## Motility protein A (motA), Bacillus subtilis

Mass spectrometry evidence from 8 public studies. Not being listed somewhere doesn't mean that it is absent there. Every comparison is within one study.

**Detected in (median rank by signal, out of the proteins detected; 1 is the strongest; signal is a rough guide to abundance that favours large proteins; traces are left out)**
cultured cells: rank 730 of 1700 (6 studies, 550 to 1100)
pellicle biofilm: rank 1000 of 2500 (1 study)

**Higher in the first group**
Bacillus subtilis 168 cells grown in LB; transition phase vs late exponential phase, wild type: 2.1x (n=4)

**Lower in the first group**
Bacillus subtilis PY79 cells with clean deletion of rsbRA-rsbS and all other stressosome components; 3% ethanol (60 min) vs untreated, in stressosome deletion strain: 1.7x (n=3)
Bacillus subtilis PY79 cells with stop codons in rsbRA and rsbS and deletion of other stressosome components; 3% ethanol (60 min) vs untreated, in rsbRA/rsbS stop-codon strain: 2.4x (n=3)
Bacillus subtilis cultures grown in LB medium at 37 °C; 60 min at 54 °C vs before heat shock, wild type: 2.3x (n=3)
Bacillus subtilis cultures grown in LB medium at 37 °C; ymcA deletion vs wild type, before heat shock: 3.7x (n=3)
pellicle biofilm of Bacillus subtilis NCIB 3610; 20 h vs 8 h of biofilm growth: 5x (n=3)
pellicle biofilm of Bacillus subtilis NCIB 3610; 32 h vs 8 h of biofilm growth: 8.4x (n=3)